== Cpb2 (Carboxypeptidase B2) in Mus musculus ==

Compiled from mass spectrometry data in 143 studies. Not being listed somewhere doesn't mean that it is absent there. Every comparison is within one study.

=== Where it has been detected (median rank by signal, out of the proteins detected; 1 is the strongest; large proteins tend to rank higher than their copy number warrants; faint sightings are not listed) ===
- ascites  no. 100 of 1500 (2 studies, 100 to 110)
- blood plasma (Mus musculus with Candida albicans)  no. 82 of 450 (1 study)
- synovial fluid  no. 190 of 2000 (1 study)
- efferent mesenteric lymph  no. 100 of 350 (1 study)
- blood plasma  no. 120 of 440 (19 studies, middle half 110 to 140)
- afferent mesenteric lymph  no. 100 of 330 (1 study)
- blood serum  no. 130 of 430 (6 studies, 76 to 180)
- cerebrospinal fluid  no. 280 of 1100 (7 studies, 220 to 350)
- urine  no. 380 of 1300 (2 studies, 180 to 580)
- bloodstream-form parasites (Trypanosoma brucei brucei with Mus musculus)  no. 1300 of 5300 (1 study)
- cardiomyocytes  no. 1500 of 5500 (1 study)
- bronchoalveolar lavage fluid  no. 890 of 1900 (2 studies, 350 to 1400)
- fetal liver HSPCs  no. 1400 of 3800 (1 study)
- subcutaneous white adipose tissue  no. 1700 of 6100 (3 studies, 1300 to 2400)
- calvaria  no. 1700 of 4600 (1 study)
- gonadal adipose tissue  no. 2100 of 6400 (1 study)
- epididymal white adipose tissue  no. 2400 of 6200 (3 studies, 2400 to 3500)
- heart  no. 2200 of 4700 (6 studies, 780 to 3100)
- adipose tissue  no. 2700 of 6500 (1 study)
- visceral adipose tissue  no. 3300 of 8700 (1 study)
- subcutaneous adipose tissue  no. 3300 of 8700 (1 study)
- saliva  no. 1800 of 2700 (1 study)
- thoracic aorta  no. 3100 of 7900 (1 study)
- tendon  no. 2100 of 3600 (1 study)
- neuroblastoma tumor  no. 3500 of 8200 (2 studies, 3100 to 3900)
- skeletal muscle  no. 2300 of 3600 (1 study)
- lung  no. 3200 of 6300 (9 studies, middle half 2800 to 3800)
- heart left ventricle  no. 2800 of 5100 (2 studies, 2300 to 3400)
- left atrium  no. 3000 of 5300 (2 studies, 2800 to 3100)
- left ventricle  no. 3000 of 4900 (1 study)
- right atrium  no. 3100 of 5500 (2 studies, 3000 to 3300)
- right ventricle  no. 3000 of 5100 (1 study)
- brown adipose tissue  no. 3400 of 6000 (3 studies, 1700 to 3900)
- kidney  no. 3500 of 6300 (8 studies, middle half 2900 to 4100)
- liver  no. 3400 of 6100 (32 studies, middle half 2800 to 4100)
- colon  no. 3900 of 7500 (1 study)
- sciatic nerve  no. 3900 of 7000 (3 studies, 2000 to 4000)
- hepatocytes  no. 4200 of 7100 (2 studies, 3200 to 5200)
- diaphragm  no. 3900 of 6100 (1 study)
- spleen  no. 4300 of 6600 (1 study)
- bone marrow  no. 4800 of 7600 (2 studies, 3800 to 5700)
- pancreas  no. 4900 of 7900 (1 study)
- mammary xenograft tumor (Homo sapiens with Mus musculus)  no. 5400 of 8100 (1 study)
- primary neurons  no. 6300 of 9200 (1 study)

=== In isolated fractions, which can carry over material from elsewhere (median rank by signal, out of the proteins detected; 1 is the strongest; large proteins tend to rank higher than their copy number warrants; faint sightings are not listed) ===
- primary hepatocytes, culture medium  no. 110 of 2900 (1 study)
- blood serum, glycoprotein enrichment  no. 58 of 600 (1 study)
- blood serum, depleted of abundant proteins  no. 79 of 760 (4 studies, 28 to 230)
- brain endothelial cells, extracellular vesicles  no. 220 of 4900 (1 study)
- blood plasma, extracellular vesicles  no. 210 of 1700 (2 studies, 130 to 290)
- reprogrammed hepatocytes, culture medium  no. 220 of 1700 (1 study)
- blood serum, HDL  no. 150 of 610 (1 study)

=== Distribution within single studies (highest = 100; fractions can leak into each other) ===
- subcutaneous white adipose tissue 100, gonadal adipose tissue 71, heart 70, skeletal muscle 54, down to brain 12
- fractions of 4T1 cells: small extracellular vesicles 100, large extracellular vesicles 45, blebbisomes 22, 2800 g pellet 5

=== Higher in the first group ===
- blood plasma of C57BL/6J wild-type mice; Candida albicans infection vs naive, in wild-type mice: 6.1-fold (n=6)
- blood plasma of TCRα-deficient mice; Candida albicans infection vs naive, in TCRα-deficient mice: 3.2-fold (n=6)
- blood plasma of 8-week-old C57BL/6J wild-type mice; yeast infection (72 h) vs naive, in wild-type mice: 6.1-fold (n=6)
- blood plasma of 8-week-old TCRα-knockout mice; yeast infection (72 h) vs naive, in TCRα-knockout mice: 3.2-fold (n=6)
- serum of adult male DBA/2 mice; malaria-associated ARDS at 7 days post-infection vs uninfected control: 1.7-fold (n=4)
- serum of adult male DBA/2 mice; malaria-associated ARDS at 9 days post-infection vs uninfected control: 1.7-fold (n=4)
- TCA/acetone-precipitated serum of adult male DBA/2 mice; malaria-associated ARDS at 9 days post-infection vs uninfected control: 2.2-fold (n=4)
- serum of mice; H. pylori gavage (4 weeks) vs water gavage: 2.2-fold (n=6)
- tibial bone marrow of adult male C57BL/6JCrl mice; adenine-induced chronic kidney disease vs control diet, both vehicle-treated: 1.8-fold (n=5)
- interscapular brown adipose tissue of mice; high-fat diet vs normal chow diet: 1.3-fold (n=4)
- kidney of adult mice; unilateral ureteral obstruction vs sham operation: quantified only in UUO (n=5)
- kidney of adult male C57BL/6 mice; sepsis-associated acute kidney injury vs sepsis without kidney injury, both 24 h after LPS: 4.1-fold (n=6)
- kidney of male mice; ischemia-reperfusion injury vs sham, both on control diet: 3.4-fold (n=3)
- kidney of male mice; ischemia-reperfusion injury vs sham, both on methionine-deprived diet: 2.1-fold (n=3)
- mitochondria isolated from liver of adult C3H/HeJ mice; DEN-induced tumor vs saline-treated liver: 3-fold (n=8)
- mitochondria isolated from liver of adult C3H/HeJ mice; DEN-induced tumor vs nontumor tissue of DEN-treated mice: 3.1-fold (n=9)
- liver of BALB/c nude mice; SEKI melanoma xenograft cachexia vs tumour-free controls, females: 1.5-fold (n=2)
- liver of BALB/c nude mice; SEKI melanoma xenograft cachexia vs tumour-free controls, males: 1.6-fold (n=2)
- livers of adult female mice after 24 h fasting; hepatocyte Tsc1 knockout with RagA GTP vs wild type: 2-fold (n=4)
- liver of mice; advanced NASH (fibrotic) vs normal: 1.8-fold (n=8)
- cytoplasmic fraction of livers from 3-month-old C57BL/6 mice; hepatocyte-specific Atg7 knockout vs control: 6.5-fold
- cytoplasmic fraction of livers from 3-month-old C57BL/6 mice; hepatocyte Atg7 knockout with p62 S351A vs control: 2.5-fold
- liver of adult male CD2F1 mice; C26 tumour-bearing cachexia vs PBS control, both vehicle-treated: 2.4-fold (n=4)
- lung tissue of mice; bleomycin-induced fibrosis at day 28 vs healthy day 0: 1.5-fold (n=4)
- lung of adult C57BL/6J mice; bleomycin (21 days) vs PBS, in wild type: 2.4-fold (n=3)
- pancreas of mice; cerulein-induced acute pancreatitis vs sham: 2.7-fold (n=6)
- back skin of adult mice; imiquimod with vehicle gel vs vehicle gel only: 2.1-fold (n=6)
- 24 h urine collections from adult LRP2(fl/fl);apoE-Cre mice; proximal tubule megalin deletion vs Cre-negative control, before cardiac arrest and CPR: 14-fold (n=2)

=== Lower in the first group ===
- top7-abundant-protein-depleted plasma of C57BL/6J mice; LPS (4 h) vs saline: 2.2-fold (n=3)
- brown adipose tissue of mice; Emc3 knockout vs floxed control: 1.8-fold (n=3)
- extracellular vesicles from J774 mouse macrophage cultures; Coxiella burnetii infection vs uninfected: 1.7-fold
- kidney of male mice; methionine-deprived diet vs control diet, both after ischemia-reperfusion injury: 1.5-fold (n=3)
- liver of male C57BL/6 mice; NPLC0393 vs no NPLC0393, both with CCl4: 1.3-fold (n=3)
- liver of mice; liver-specific Lonp1 knockout vs wild type: 2.5-fold (n=3)
- cytoplasmic fraction of livers from 3-month-old C57BL/6 mice; p62 T352A knock-in vs p62 wild type, both with hepatocyte Atg7 knockout: 2.7-fold
- liver of mice; partial hepatectomy vs control: 2-fold (n=7)
- lung of adult C57BL/6J mice; Adh5 knockout vs wild type, both bleomycin-treated: 2-fold (n=3)
- back skin of adult mice; zileuton vs vehicle gel, both with imiquimod: 1.6-fold (n=6)

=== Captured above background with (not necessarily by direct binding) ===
- anti-HA pull-downs from immortalized mouse embryonic fibroblasts; LysoTag lysosome IP vs mock IP, wild-type VPS35: 8.3-fold (n=6)

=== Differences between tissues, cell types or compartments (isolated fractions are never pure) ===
- Mus musculus T-cell blasts; exosomes vs parental cell lysate: quantified only in CD4 exosomes (n=3)
- Mus musculus T-cell blasts; exosomes vs parental cell lysate: quantified only in CD8 exosomes (n=3)